Title: LOC_Os03g56280 Malate dehydrogenase in Oryza sativa [Q7XZW5]

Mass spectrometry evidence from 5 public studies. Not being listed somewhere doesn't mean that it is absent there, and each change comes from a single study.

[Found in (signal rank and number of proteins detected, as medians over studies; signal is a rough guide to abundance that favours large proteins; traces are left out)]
leaf; #60 of 2100 (4 studies, 26 to 68)
leaf (Oryza sativa with Magnaporthe oryzae); #90 of 2300 (1 study)
leaf (Oryza sativa with Schizotetranychus oryzae); #79 of 510 (1 study)
shoot; #900 of 4300 (1 study)
shoot (Oryza sativa with Rhizoctonia solani); #900 of 4300 (1 study)

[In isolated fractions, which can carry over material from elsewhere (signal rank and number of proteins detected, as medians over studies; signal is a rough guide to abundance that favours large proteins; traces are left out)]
shoot, extracellular vesicles; #1000 of 3900 (1 study)